# Proteins co-purifying with FLAG-tagged PRKAR1A from human HCT116 colorectal cancer cells

FLAG-tagged PRKAR1A was expressed in HCT116 cells, which carry the transforming KRAS G13D mutation, and pulled down with anti-FLAG beads. These pull-downs were compared with anti-FLAG pull-downs from HCT116 cells carrying an empty vector. PRKAR1A is the type I-alpha regulatory subunit of protein kinase A (PKA), and it holds the catalytic subunit inactive until cAMP binds.

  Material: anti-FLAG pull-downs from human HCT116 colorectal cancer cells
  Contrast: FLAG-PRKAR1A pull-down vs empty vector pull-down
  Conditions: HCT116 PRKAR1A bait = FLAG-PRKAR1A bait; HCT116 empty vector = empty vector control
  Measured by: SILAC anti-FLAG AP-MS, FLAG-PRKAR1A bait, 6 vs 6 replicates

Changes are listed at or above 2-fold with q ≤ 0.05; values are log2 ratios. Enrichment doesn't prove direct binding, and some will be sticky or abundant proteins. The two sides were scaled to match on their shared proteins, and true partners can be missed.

Of 1005 proteins compared, 2 were enriched.

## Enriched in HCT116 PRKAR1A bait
Gene,Log2 ratio,Replicates agreeing
PRKAR1A,+3.4,6/6
PRKACA,+2.8,6/6

The PKA catalytic subunit PRKACA co-purifies with the regulatory-subunit bait, as expected for the inactive PKA holoenzyme. Each pull-down was analysed twice by MS, so the replicates include technical repeats and represent fewer independent samples than runs.